Hscb, Iron-sulfur cluster co-chaperone protein HscB in Mus musculus [Q8K3A0]

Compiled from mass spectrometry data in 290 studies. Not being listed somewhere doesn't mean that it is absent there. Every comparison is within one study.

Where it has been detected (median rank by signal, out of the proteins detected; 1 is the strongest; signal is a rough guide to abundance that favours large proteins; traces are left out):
* sperm — rank 780 of 4200 (3 studies, 650 to 1500)
* mini-oocytes — rank 970 of 6000 (1 study)
* primary myoblasts — rank 990 of 6000 (1 study)
* full-grown oocytes — rank 730 of 3200 (2 studies, 600 to 860)
* MII oocytes — rank 980 of 5200 (3 studies, 980 to 2100)
* morula — rank 990 of 4300 (2 studies, 940 to 1000)
* kidney tubules — rank 1200 of 6100 (2 studies, 1100 to 1400)
* heart left ventricle — rank 960 of 3500 (2 studies, 700 to 1200)
* late 2-cell embryo — rank 1300 of 5200 (2 studies, 800 to 1800)
* 8-cell embryo — rank 910 of 2400 (3 studies, 880 to 1100)
* right ventricle — rank 1300 of 4800 (4 studies, 1100 to 1500)
* late 1-cell embryo — rank 1400 of 5200 (2 studies, 920 to 1800)
* 4-cell embryo — rank 860 of 2000 (3 studies, 850 to 920)
* left ventricle — rank 1400 of 4800 (5 studies, 940 to 1400)
* spermatocytes — rank 1700 of 7000 (1 study)
* oocytes — rank 1300 of 3600 (5 studies, 880 to 1800)
* oocytes and preimplantation embryos — rank 1100 of 2600 (1 study)
* colon epithelium (Mus musculus with Citrobacter rodentium) — rank 1700 of 6300 (1 study)
* 1-cell embryo — rank 970 of 2000 (2 studies, 960 to 990)
* 2-cell embryo — rank 940 of 1800 (2 studies, 870 to 1000)
* cortex — rank 1800 of 6700 (1 study)
* pancreatic cancer cells — rank 2000 of 7100 (1 study)
* metaphase II oocytes — rank 980 of 1600 (1 study)
* blastocyst — rank 1600 of 4400 (3 studies, 1000 to 1700)
* heart — rank 1600 of 4200 (26 studies, middle half 1200 to 1900)
* mast cells — rank 2000 of 6600 (1 study)
* muscle-tendon junction — rank 1500 of 3400 (1 study)
* spermatogonia — rank 2000 of 5900 (2 studies, 1800 to 2300)
* skeletal muscle fibers — rank 1200 of 1800 (1 study)
* large intestine — rank 2300 of 7300 (1 study)
* hematopoietic progenitor cells — rank 2300 of 6600 (1 study)
* cardiomyocytes — rank 2200 of 5800 (2 studies, 2100 to 2200)
* intestine — rank 2500 of 7800 (2 studies, 1900 to 3200)
* heart infarct border zone — rank 1600 of 2900 (1 study)
* lung fibroblasts — rank 2500 of 7100 (1 study)
* round spermatids — rank 2300 of 6100 (2 studies, 2200 to 2500)
* reticulocytes — rank 1500 of 2500 (1 study)
* tendon — rank 1800 of 3600 (1 study)
* skeletal muscle — rank 1900 of 3500 (8 studies, middle half 1500 to 2700)
* kidney — rank 2300 of 5200 (20 studies, middle half 1800 to 2500)
* neural stem cells — rank 2000 of 4000 (1 study)
* gonadal adipose tissue — rank 2600 of 6400 (1 study)
* soleus muscle — rank 2300 of 5000 (3 studies, 1600 to 2500)
* cerebellum — rank 2700 of 6800 (2 studies, 2300 to 3100)
* marginal zone B cells — rank 2300 of 4900 (1 study)
* glomerulus — rank 2600 of 6300 (3 studies, 1400 to 3900)
* splenic marginal zone B cells — rank 2300 of 4900 (1 study)
* diaphragm — rank 2700 of 6100 (1 study)
* liver-recruited macrophages — rank 2300 of 4600 (1 study)
* intestinal crypts — rank 2200 of 4100 (1 study)
* T cells — rank 2700 of 6100 (3 studies, 2400 to 4600)
* adipose tissue — rank 2800 of 6500 (1 study)
* brown adipose tissue — rank 2600 of 5600 (6 studies, 1600 to 3700)
* colon epithelial cells — rank 2900 of 6800 (3 studies, 2400 to 3600)
* intestinal epithelial cells — rank 3100 of 7300 (1 study)
* Y1 cells — rank 2100 of 3400 (1 study)
* preMegE bone marrow progenitors — rank 2400 of 4200 (1 study)
* bone marrow — rank 3200 of 7600 (2 studies, 2300 to 4100)
* brain endothelial cells — rank 2600 of 4900 (2 studies, 2400 to 2700)
* activated splenocytes — rank 2700 of 5000 (1 study)
* left atrium — rank 2800 of 5300 (2 studies, 2000 to 3500)
* mIMCD-3 cells — rank 2700 of 5100 (2 studies, 2400 to 3000)
* lung adenocarcinoma cells — rank 2800 of 5500 (1 study)
* hippocampus — rank 3000 of 6000 (15 studies, middle half 2800 to 3500)
* hypothalamus — rank 3200 of 7100 (3 studies, 3000 to 3600)
* Hoxb8-derived macrophages — rank 2800 of 5100 (2 studies, 2700 to 2800)
* right atrium — rank 2900 of 5500 (2 studies, 2000 to 3800)
* hepatoma cells — rank 3600 of 8600 (1 study)
* astrocytes — rank 3200 of 6800 (2 studies, 1400 to 5100)
* CD8+ T cells — rank 3200 of 6700 (9 studies, middle half 2900 to 3300)
* kidney medullary cells — rank 2600 of 4200 (1 study)
* preCFU-E bone marrow progenitors — rank 2700 of 4400 (1 study)
* microglia — rank 3100 of 6100 (6 studies, 2000 to 4200)
* Neuro-2a cells — rank 3400 of 7200 (2 studies, 2200 to 4700)
* muscle — rank 2400 of 3500 (1 study)
* KP-1 cells — rank 2400 of 3600 (1 study)
* prefrontal cortex — rank 3200 of 6200 (1 study)
* cultured microglia — rank 3500 of 7000 (1 study)
* immortalized bone marrow-derived macrophages — rank 2900 of 4900 (2 studies, 2200 to 3600)
* GT1-7 cells — rank 2600 of 3700 (1 study)
* KPK cells — rank 2500 of 3700 (1 study)
* striatum — rank 3400 of 6500 (5 studies, 2200 to 4600)
* hepatocytes — rank 3400 of 6600 (3 studies, 1600 to 4000)
* spleen B cells — rank 3300 of 5900 (2 studies, 3100 to 3400)
* retina — rank 2900 of 4800 (5 studies, 2300 to 4200)
* cerebral cortex — rank 3500 of 6800 (5 studies, 2400 to 5300)
* thalamus — rank 4000 of 8800 (1 study)
* BV-2 cells — rank 3900 of 8100 (1 study)
* B16 cells — rank 3200 of 5600 (1 study)
* blood progenitor cells — rank 4000 of 8300 (1 study)
* cultured hippocampal neurons — rank 3000 of 4400 (1 study)
* kidney glomerulus — rank 4200 of 8800 (1 study)
* LLC cells — rank 3400 of 5500 (1 study)
* macrophages — rank 3400 of 5500 (2 studies, 3000 to 3700)
* pancreas — rank 4000 of 7400 (2 studies, 3800 to 4100)
* brain — rank 3700 of 6600 (22 studies, middle half 3000 to 4000)
* pancreatic islets — rank 3600 of 5900 (3 studies, 3400 to 4300)
* CD4+ T cells — rank 3800 of 6600 (6 studies, 2300 to 3900)
* subcutaneous white adipose tissue — rank 3600 of 6100 (3 studies, 2900 to 3800)
* spleen — rank 4200 of 8100 (7 studies, 2400 to 4900)
* Th2 cells — rank 3900 of 7200 (2 studies, 3200 to 4700)
* gastruloids — rank 3300 of 5000 (1 study)
* podocytes — rank 4000 of 7400 (1 study)
* gonadal white adipocytes — rank 4100 of 7600 (1 study)
* activated B cells — rank 4200 of 7800 (2 studies, 3900 to 4500)
* ML-1 cells — rank 4000 of 7100 (1 study)
* embryonic stem cells — rank 3800 of 6400 (9 studies, middle half 3100 to 4200)
* bone marrow-derived macrophages — rank 3800 of 6500 (3 studies, 1500 to 4200)
* peritoneal macrophages — rank 3900 of 6800 (1 study)
* aorta — rank 3300 of 4800 (1 study)
* hippocampal neurons — rank 4100 of 7300 (2 studies, 4100 to 4200)
* neural retina — rank 3500 of 5300 (1 study)
* lung — rank 4000 of 6800 (8 studies, middle half 3400 to 4400)
* preosteoclasts — rank 3700 of 5600 (1 study)
* ovary — rank 4100 of 6900 (2 studies, 3600 to 4600)
* pluripotent stem cells — rank 4100 of 7000 (1 study)
* testis — rank 4600 of 8600 (3 studies, 4300 to 5000)
* lymph node T cells — rank 4200 of 7000 (1 study)
* small cell lung cancer cells — rank 3800 of 5700 (1 study)
* B cells — rank 3900 of 6000 (3 studies, 1800 to 4100)
* nucleus accumbens — rank 3700 of 5400 (1 study)
* stomach — rank 4400 of 7700 (3 studies, 3100 to 5500)
* colon — rank 4800 of 8800 (3 studies, 1600 to 6000)
* epididymal white adipose tissue — rank 4000 of 6200 (3 studies, 3000 to 4100)
* neural progenitor cells — rank 4000 of 6300 (1 study)
* splenic red pulp macrophages — rank 4100 of 6400 (1 study)
* liver — rank 4100 of 6600 (13 studies, middle half 2800 to 4600)
* forebrain — rank 4500 of 7600 (1 study)
* bEnd.3 cells — rank 3800 of 5600 (1 study)
* LM3 cells — rank 3900 of 5800 (1 study)
* thymus — rank 4600 of 7900 (2 studies, 4300 to 5000)
* RAW264.7 cells — rank 4200 of 6200 (1 study)
* bone marrow inflammatory monocytes — rank 4300 of 6700 (1 study)
* neuroblastoma tumor — rank 4900 of 8200 (2 studies, 3800 to 6000)
* embryonic fibroblasts — rank 5100 of 9000 (1 study)
* cytotoxic T cells — rank 4200 of 6000 (1 study)
* visceral adipose tissue — rank 5200 of 8700 (1 study)
* glomeruli — rank 5600 of 9700 (1 study)
* subcutaneous adipose tissue — rank 5400 of 8700 (1 study)
* fibroblasts — rank 5300 of 7900 (1 study)
* IMG microglial cells — rank 5400 of 8100 (1 study)
* Hepa 1-6 cells — rank 5300 of 7800 (1 study)
* spinal cord stem cell cultures — rank 5300 of 7700 (1 study)
* primary neurons — rank 6300 of 9200 (1 study)

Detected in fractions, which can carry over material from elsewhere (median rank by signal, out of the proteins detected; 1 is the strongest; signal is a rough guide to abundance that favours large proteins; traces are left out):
* kidney, nuclear extract — rank 460 of 7200 (1 study)
* heart, mitochondria — rank 360 of 2200 (2 studies, 320 to 410)
* mesothelial cells, membranes — rank 1600 of 6000 (1 study)
* small intestinal epithelial cells, membranes — rank 1700 of 6400 (1 study)
* lung, nuclear extract — rank 2200 of 7400 (1 study)

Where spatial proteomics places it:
* mitochondrion — E14TG2a cells

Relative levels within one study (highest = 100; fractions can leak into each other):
* left ventricle 100, right ventricle 78, left atrium 28, right atrium 26
* kidney 100, lung 27, thymus 20, spleen 18
* kidney 100, brain 54, liver 42
* heart 100, kidney 54, skeletal muscle 37, brain 28, down to spleen 10
* dorsal spinal cord 100, sciatic nerve 71, dorsal root ganglion 37
* fractions of 4T1 cells: motile vesicles 100, blebbisomes 60, 2800 g pellet 49, large extracellular vesicles 14

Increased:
* mouse Ba/F3 cells expressing FLT3-ITD with the insertion in the juxtamembrane domain | quizartinib (24 h) vs untreated | 1.8× (n=4)
* ultrapure mitochondria isolated from hearts of 17-week-old mice | Ssbp1 knockout vs control | 1.3× (n=5)
* Percoll-purified mitochondria from hearts of mice | Polrmt knockout vs control | 1.6× (n=9)
* mini-gut organoids grown from mouse Lgr5+ intestinal stem cells in Matrigel | differentiated enterocyte-like state (Wnt inhibition with IWP-2) vs crypt-like state (Wnt stimulation with CHIR99021) | 1.6× (n=3)
* mini-gut organoids grown in Matrigel from mouse Lgr5+ intestinal stem cells | differentiated (Wnt inhibition, IWP-2) vs crypt-like (Wnt stimulation, CHIR99021) | 1.6× (n=3)
* kidney of C57BL/6J mice | 4 weeks vs 1 week of age | 2.2× (n=10)
* Slc33a1 knockout KPK mouse lung cancer cells | Slc33a1 knockout with empty vector vs Slc33a1 cDNA add-back | 1.5× (n=3)
* liver tissue of adult male C57BL/6N mice on a high-fat diet | IMT vs vehicle, both on a high-fat diet | 1.7× (n=3)
* liver of mice | liver-specific Lonp1 knockout vs wild type | 1.9× (n=3)
* liver of male C57BL/6J mice | cold (5 °C) vs thermoneutral (30 °C), 3 weeks | 1.6× (n=8)
* oocytes isolated from mouse ovaries | postnatal day 21 vs day 15 | 1.5× (n=6)

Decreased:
* CD19+ B cells sorted from lymph nodes of adult C57BL/6 mice | LPS and IL-4 (24 h) vs naive | 1.7× (n=3)
* splenic CD23+ B cells from mice, purified and stimulated in vitro | TLR9 ligand added vs none, in wild-type B cells stimulated with anti-IgM and anti-CD40 | 1.3× (n=4)
* B cells purified from lymph nodes of adult C57BL/6 mice | anti-CD40 + IL-4 (40 h) vs naive | 1.5× (n=3)
* single pre-implantation mouse embryos | mTOR inhibitor (2 days) vs normal E4.5 | 1.6× (n=5)
* membrane fraction of bone marrow cells from INR leukemic mice co-cultured with bone marrow endothelial cells | Compound 27 Elovl1 inhibitor (7 days) vs vehicle | 2.8× (n=3)
* crude mitochondrial fraction from brown adipose tissue of adult mice | cold (6 °C) for 3 days vs thermoneutrality (30 °C) | 1.6× (n=3)
* crude mitochondrial fraction from brown adipose tissue of adult mice | cold (6 °C) for 7 days vs thermoneutrality (30 °C) | 2.1× (n=3)
* CD8+ T cells from wild-type mice | CD3/CD28 stimulation for 48 h vs not stimulated, Foxk1 knockout | 1.7× (n=4)
* EpCAM+ colonic epithelial cells sorted from distal colon of C57BL/6 mice | wild-type C. rodentium-attached cells (6 dpi) vs uninfected | 2.3× (n=3)
* EpCAM+ colonic epithelial cells sorted from distal colon of C57BL/6 mice | CRM12 C. rodentium-attached cells (6 dpi) vs uninfected | 1.8× (n=3)
* in vitro activated cytotoxic T lymphocytes from mouse, maintained in IL-2 | Usp30 knockout vs wild type, IL-2 maintained | 2.8× (n=4)
* in vitro activated cytotoxic T lymphocytes from mouse, maintained in IL-2 | Usp30 knockout vs wild type, both restimulated with anti-CD3 for 4.5 h | 2.1× (n=4)
* in vitro activated cytotoxic T lymphocytes from mouse, maintained in IL-2 | Usp30 knockout vs wild type, both restimulated with anti-CD3 for 4.5 h plus cycloheximide | 2.4× (n=4)
* mouse embryonic stem cells (E14TG2a) differentiated towards epiblast-like cells | 24 h of epiblast-like cell induction vs untreated | 1.6× (n=4)
* mouse embryonic stem cells (E14TG2a) differentiated towards epiblast-like cells | 48 h of epiblast-like cell induction vs untreated | 2.1× (n=4)
* mouse embryonic stem cells (E14TG2a) differentiated towards epiblast-like cells | 72 h of epiblast-like cell induction vs untreated | 3.1× (n=4)
* mouse embryonic stem cell-derived gastruloids | 48 h vs 0 h | 5.8× (n=3)
* mouse embryonic stem cell-derived gastruloids | 120 h vs 0 h | quantified only in 0 h (n=3)
* neutrophils differentiated from mouse Hoxb8 cells for 4 days vs mouse Hoxb8 cell-derived progenitors, before differentiation | day 4 neutrophils vs day 0 progenitors, control cells | 2.3× (n=3)
* oocyte-like cells (mini-oocytes) induced in culture from mouse embryonic stem cells vs fully grown oocytes collected from ovaries of mice | 4F mini-oocytes (day 21) vs in vivo fully grown oocytes | 2.1× (n=3)
* oocyte-like cells (mini-oocytes) induced in culture from mouse embryonic stem cells vs fully grown oocytes collected from ovaries of mice | 8F mini-oocytes (day 21) vs in vivo fully grown oocytes | 2.4× (n=3)
* primary hepatocytes isolated from liver of adult male C57BL/6NTac mice and 2D-cultured vs liver of adult male C57BL/6NTac mice | 24 h 2D culture of primary hepatocytes vs whole liver | 1.8× (n=8)
* right ventricle of mice | Pkp2 conditional knockout vs control | 1.4× (n=5)
* right ventricle of adult mice | high-fat diet, L-NAME and chronic hypoxia vs standard chow diet | 1.6× (n=4)

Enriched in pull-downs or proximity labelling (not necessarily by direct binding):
* streptavidin pull-downs of TurboID-biotinylated proteins from hippocampus-cortex of adult C57BL/6J mice expressing TurboID in neurons after 5 days of biotin in drinking water | BIN1 isoform 1-TurboID vs cytosolic TurboID proximity labeling | 3× (n=9)
* antibody-guided proximity-labeling pull-downs from mouse RAW264.7 macrophage cells | SSBP1 antibody vs PABPC1 antibody | 3.1× (n=3)

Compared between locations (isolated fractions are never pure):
* extracellular vesicles from mouse 4T1 breast cancer cells | MoVes vs large EVs | 6× higher (n=3)
* Mus musculus | isolated brain endothelial cells vs full brain tissue | 2.2× higher (n=4)
* Mus musculus | dorsal spinal cord vs dorsal root ganglia | 2.8× higher (n=6)
* Mus musculus | kidney vs brain | 1.8× higher (n=2)
* Mus musculus nuclear extract | kidney vs liver, ZT4 | 12× higher (n=3)
* Mus musculus nuclear extract | kidney vs liver, ZT7 | 10× higher (n=3)
* Mus musculus nuclear extract | kidney vs liver, ZT10 | 5.5× higher (n=3)
* heart tissue of mice | left atrium vs left ventricle | 3.6× lower (n=3)
* Mus musculus | liver vs brain | 1.3× lower (n=2)
* Mus musculus | lung vs kidney | 4.1× lower (n=3)
* Mus musculus nuclear extract | lung vs liver, ZT7 | 2× higher (n=3)
* Mus musculus | pDC vs cDC1 | 2.5× higher (n=4)
* heart tissue of mice | right atrium vs right ventricle | 3× lower (n=3)